Title: pho-13 (Intestinal acid PHOsphatase), Caenorhabditis elegans

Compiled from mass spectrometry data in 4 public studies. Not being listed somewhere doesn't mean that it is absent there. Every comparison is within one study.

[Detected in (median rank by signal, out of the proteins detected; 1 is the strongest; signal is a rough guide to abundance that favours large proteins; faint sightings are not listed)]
  intestine | no. 1500 of 2200 (1 study)
  young adult | no. 2900 of 5200 (2 studies, 2500 to 3400)

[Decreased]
  ufd-3 mutant vs wild type, in whole Caenorhabditis elegans worms: 2.4-fold (n=3)
  cisplatin (300 ug/ml, 6 h) vs untreated, in sek-1 mutants, in 1-day-old adult Caenorhabditis elegans sek-1 mutant worms: 1.9-fold (n=4)

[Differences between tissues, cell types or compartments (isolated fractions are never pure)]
  gonad vs intestine, single-worm tissue, in Caenorhabditis elegans: quantified only in intestine, 1 worm (n=6)
  gonad vs intestine, tissue pooled from five worms, in Caenorhabditis elegans: quantified only in intestine, 5 worms (n=4)